## Aminohydroxybutanoic acid

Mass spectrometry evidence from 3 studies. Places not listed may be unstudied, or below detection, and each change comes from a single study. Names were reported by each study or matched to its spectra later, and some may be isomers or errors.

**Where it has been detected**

pancreas (Homo sapiens): 1 study
blood serum (Homo sapiens): 1 study
blood plasma (Mus musculus): 1 study

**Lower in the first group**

caloric restriction vs control diet — plasma of mice — 2.1-fold (n=14)